**COP9 signalosome complex subunit 6 (Cops6) in Mus musculus (entries 1 to 182 of 365)**

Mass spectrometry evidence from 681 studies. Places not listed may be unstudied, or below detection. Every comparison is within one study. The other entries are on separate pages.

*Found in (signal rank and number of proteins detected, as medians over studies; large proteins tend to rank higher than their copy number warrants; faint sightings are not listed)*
germinal vesicle oocytes [#260 of 3800 (2 studies, 190 to 330)]
blood myeloid cells [#350 of 6000 (1 study)]
oocytes and preimplantation embryos [#240 of 2600 (1 study)]
mini-oocytes [#370 of 6000 (1 study)]
full-grown oocytes [#340 of 3200 (2 studies, 260 to 430)]
2-cell embryo [#260 of 1800 (2 studies, 230 to 300)]
1-cell embryo [#300 of 2000 (2 studies, 280 to 310)]
8-cell embryo [#300 of 1900 (4 studies, 270 to 810)]
4-cell embryo [#310 of 1700 (4 studies, 260 to 810)]
metaphase II oocytes [#310 of 1600 (1 study)]
small cell lung cancer cells [#620 of 5700 (1 study)]
oocytes [#380 of 2000 (7 studies, 280 to 860)]
morula [#420 of 2400 (4 studies, 370 to 960)]
MII oocytes [#580 of 3800 (4 studies, 240 to 940)]
lens fiber cells [#470 of 2300 (1 study)]
spermatocytes [#840 of 7000 (1 study)]
rectus femoris muscle [#530 of 2700 (1 study)]
pancreatic cancer organoids [#740 of 5100 (1 study)]
round spermatids [#840 of 6100 (2 studies, 810 to 870)]
lung fibroblasts [#910 of 7100 (1 study)]
somites [#940 of 7500 (1 study)]
peripheral nerve [#600 of 2900 (1 study)]
anterior presomitic mesoderm [#970 of 7500 (1 study)]
pericytes [#800 of 5000 (1 study)]
nucleus pulposus [#750 of 4300 (1 study)]
iKras PDAC cells [#830 of 5100 (1 study)]
posterior presomitic mesoderm [#1000 of 7400 (1 study)]
pancreatic epithelial cells [#880 of 5400 (1 study)]
late 2-cell embryo [#890 of 5200 (2 studies, 770 to 1000)]
KPK cells [#760 of 3700 (1 study)]
blastocyst [#830 of 4200 (5 studies, 720 to 2000)]
kidney glomerulus [#1200 of 8800 (1 study)]
spermatogonia [#1000 of 5900 (2 studies, 990 to 1000)]
subcutaneous adipose tissue [#1000 of 6200 (2 studies, 870 to 1200)]
embryo [#970 of 5400 (2 studies, 620 to 1300)]
testis [#990 of 5500 (8 studies, middle half 900 to 1200)]
3T3-L1 adipocytes [#730 of 3000 (1 study)]
forebrain excitatory neurons [#930 of 4700 (1 study)]
orthotopic ovarian tumor [#420 of 930 (1 study)]
LM3 cells [#1000 of 5800 (1 study)]
lens [#770 of 3100 (2 studies, 580 to 960)]
olfactory bulb [#960 of 4800 (2 studies, 900 to 1000)]
astrocytes [#1200 of 6800 (2 studies, 750 to 1600)]
neural progenitor cells [#960 of 4600 (2 studies, 920 to 1000)]
visceral adipose tissue [#1100 of 6300 (2 studies, 990 to 1300)]
adipose tissue [#1100 of 6500 (1 study)]
calvarial osteoblasts [#990 of 4800 (1 study)]
C2C12 cells [#1100 of 6100 (2 studies, 780 to 1400)]
head [#1100 of 5800 (1 study)]
left atrium [#1100 of 5500 (1 study)]
late 1-cell embryo [#1100 of 5200 (2 studies, 970 to 1200)]
neural retina [#1200 of 6200 (2 studies, 1100 to 1200)]
retinal progenitor cells [#1000 of 4700 (1 study)]
NCU10K cells [#900 of 3600 (1 study)]
cortical cultures [#980 of 4200 (1 study)]
pancreatic cancer cells [#1300 of 7100 (1 study)]
lung neutrophils [#1000 of 4200 (1 study)]
right atrium [#1100 of 5500 (1 study)]
RAW264.7 cells (Mus musculus with Streptococcus suis) [#830 of 2800 (1 study)]
bEnd.3 cells [#1100 of 5300 (2 studies, 1100 to 1200)]
frontal cortex [#1000 of 4200 (3 studies, 790 to 2100)]
Pfa1 embryonic fibroblasts [#700 of 1900 (1 study)]
large intestine [#1400 of 7300 (1 study)]
MPC3 cells [#820 of 2500 (1 study)]
prefrontal cortex [#1200 of 5600 (4 studies, 660 to 2100)]
Paneth cells [#1100 of 4600 (1 study)]
neuroblastoma tumor [#1500 of 8200 (2 studies, 1100 to 1900)]
Ba/F3 cells [#1200 of 4900 (3 studies, 1100 to 1700)]
primary neurons [#1600 of 9200 (1 study)]
thalamus [#1200 of 5200 (2 studies, 770 to 1600)]
C2C12 myotubes [#1000 of 3700 (4 studies, 380 to 2400)]
spinal cord stem cell cultures [#1200 of 4900 (1 study)]
ovary [#1400 of 6900 (2 studies, 1100 to 1800)]
brain [#1200 of 5100 (41 studies, middle half 1100 to 1500)]
soleus muscle [#1200 of 4800 (5 studies, 700 to 1300)]
lung tumor [#1200 of 5000 (2 studies, 1100 to 1300)]
striatum [#1300 of 5400 (8 studies, middle half 1100 to 1500)]
caudate putamen [#660 of 1500 (1 study)]
sciatic nerve [#1300 of 5500 (6 studies, 730 to 2000)]
embryonic fibroblasts [#1200 of 5000 (25 studies, middle half 1000 to 1600)]
gonadal adipose tissue [#1400 of 6400 (1 study)]
lung adenocarcinoma cells [#1300 of 5500 (1 study)]
retina [#1200 of 4500 (11 studies, middle half 1100 to 1500)]
corpus callosum [#1300 of 5100 (2 studies, 1100 to 1400)]
cerebral cortex [#1200 of 4800 (14 studies, middle half 990 to 1300)]
Paneth cells (Mus musculus with Salmonella enterica) [#1200 of 4600 (1 study)]
MIN6 cells [#1300 of 5600 (2 studies, 760 to 1900)]
brainstem [#1300 of 5000 (2 studies, 960 to 1600)]
thymus [#1600 of 7800 (3 studies, 1000 to 2100)]
hematopoietic progenitor cells [#1500 of 6600 (1 study)]
hippocampal neurons [#1500 of 7300 (2 studies, 1200 to 1900)]
medial forebrain bundle [#700 of 1500 (1 study)]
CD4+ T cells [#1500 of 6600 (8 studies, middle half 1300 to 1800)]
mixed forebrain culture [#1100 of 3300 (1 study)]
T cells [#1400 of 6100 (3 studies, 1200 to 1500)]
TtT/GF cells [#810 of 2000 (1 study)]
C2C12 myoblasts [#760 of 1700 (1 study)]
gastruloids [#1300 of 5000 (1 study)]
mIMCD-3 cells [#1300 of 5100 (2 studies, 1000 to 1600)]
immortalized macrophages [#1300 of 4900 (1 study)]
cortex [#1100 of 3400 (4 studies, 770 to 1300)]
KP-1 cells [#1100 of 3600 (1 study)]
hippocampus [#1200 of 4200 (43 studies, middle half 970 to 1300)]
BV-2 cells [#1400 of 6000 (5 studies, 870 to 2600)]
cultured microglia [#1600 of 7000 (1 study)]
cone photoreceptors [#630 of 1100 (1 study)]
embryonic stem cells [#1300 of 4900 (26 studies, middle half 1200 to 1800)]
cortico-hippocampal neurons [#1200 of 3800 (1 study)]
ventral tegmental area [#1100 of 3200 (1 study)]
activated splenocytes [#1300 of 5000 (1 study)]
skeletal muscle [#1100 of 3600 (13 studies, middle half 960 to 1400)]
cardiac outflow tract [#1500 of 6200 (1 study)]
MutuDC cells [#1500 of 6400 (1 study)]
splenic red pulp macrophages [#1500 of 6400 (1 study)]
cardiomyocytes [#1200 of 3900 (2 studies, 1100 to 1300)]
ventral mesencephalon [#730 of 1500 (1 study)]
pancreatic islets [#1500 of 5700 (6 studies, 920 to 2100)]
NIH-3T3 cells [#1300 of 4600 (6 studies, 680 to 1500)]
IMG microglial cells [#1700 of 7700 (2 studies, 1600 to 1800)]
spinal cord [#1100 of 3300 (5 studies, 860 to 2000)]
Hepa 1-6 cells [#1500 of 6100 (2 studies, 1300 to 1800)]
cortical cultures (Mus musculus with Human alphaherpesvirus 1) [#1300 of 4100 (1 study)]
CD8+ T cells [#1600 of 6600 (13 studies, middle half 1400 to 1800)]
midbrain [#1400 of 5100 (1 study)]
blood progenitor cells [#1800 of 8300 (1 study)]
hypothalamus [#1200 of 3900 (9 studies, middle half 1100 to 1600)]
muscle satellite cells [#1000 of 2700 (1 study)]
cerebellum [#1300 of 4500 (10 studies, middle half 1100 to 1700)]
MEF cells [#1400 of 5100 (1 study)]
microglia [#1500 of 5600 (10 studies, middle half 1200 to 1500)]
T-cell blasts [#1300 of 4100 (1 study)]
GT1-7 cells [#1200 of 3700 (1 study)]
diaphragm [#1600 of 6100 (1 study)]
stomach [#1800 of 7700 (3 studies, 1700 to 2700)]
gastrocnemius muscle [#1100 of 3100 (6 studies, 690 to 1200)]
fibroblasts [#1600 of 6400 (2 studies, 1100 to 2100)]
saliva [#1100 of 2700 (1 study)]
tail tendon [#990 of 2300 (1 study)]
triceps brachii muscle [#920 of 2000 (1 study)]
spinal cord macrophages [#1900 of 8400 (1 study)]
pre-B cells [#1100 of 3000 (2 studies, 1100 to 1200)]
aorta [#1400 of 4400 (3 studies, 1200 to 1500)]
activated B cells [#1800 of 7800 (2 studies, 1700 to 2000)]
induced regulatory T cells [#1300 of 3800 (1 study)]
right ventricle [#1500 of 4900 (3 studies, 1200 to 1800)]
marginal zone B cells [#1500 of 4900 (1 study)]
heart left ventricle [#1400 of 4600 (4 studies, 1400 to 1900)]
splenic marginal zone B cells [#1500 of 4900 (1 study)]
pancreas [#1800 of 7000 (3 studies, 1700 to 2200)]
spleen [#1700 of 6600 (11 studies, middle half 1400 to 2300)]
spleen T cells [#1200 of 3300 (1 study)]
left ventricle [#1500 of 4700 (6 studies, 1400 to 1800)]
neural stem cells [#1400 of 4000 (3 studies, 1000 to 1600)]
cortical neurons (Mus musculus with West Nile virus) [#1500 of 4800 (1 study)]
kidney medullary cells [#1400 of 4200 (1 study)]
bone marrow pro/pre-B cells [#1400 of 4200 (1 study)]
Neuro-2a cells [#1600 of 5200 (4 studies, 480 to 2200)]
muscle stem cells [#1700 of 5900 (2 studies, 1600 to 1800)]
CLU177 cells [#1400 of 4100 (1 study)]
B cells [#1700 of 6000 (3 studies, 1500 to 2000)]
cortical neurons [#1600 of 5200 (8 studies, middle half 1400 to 1700)]
nucleus accumbens [#970 of 1900 (3 studies, 760 to 1100)]
CT26 cells [#1000 of 2100 (1 study)]
quadriceps muscle [#1400 of 4000 (3 studies, 1100 to 2600)]
small intestine [#1800 of 6000 (2 studies, 1500 to 2000)]
subcutaneous white adipose tissue [#1800 of 6100 (3 studies, 1500 to 2100)]
dorsal root ganglion [#2000 of 7900 (3 studies, 1900 to 2200)]
lung [#1700 of 5700 (19 studies, middle half 1500 to 2100)]
cerebral microvessels [#1100 of 2300 (1 study)]
immortalized bone marrow-derived macrophages [#1600 of 5100 (3 studies, 1200 to 1900)]
pluripotent stem cells [#1900 of 7000 (1 study)]
embryonic cerebral cortex [#1800 of 6200 (2 studies, 1500 to 2100)]
podocytes [#1700 of 5500 (2 studies, 1400 to 2000)]
Pfa1 cells [#1500 of 4100 (1 study)]
forearm bone [#1900 of 6400 (1 study)]
bone marrow [#1800 of 6200 (3 studies, 1600 to 2000)]
prostate [#1300 of 3100 (2 studies, 1100 to 1500)]
brown adipose tissue [#1600 of 4700 (8 studies, middle half 1500 to 1800)]
submandibular gland [#1500 of 3900 (1 study)]
cytotoxic T cells [#1900 of 6600 (5 studies, 1600 to 2200)]
medial prefrontal cortex [#1200 of 2400 (1 study)]
kidney [#1700 of 5500 (20 studies, middle half 1500 to 2200)]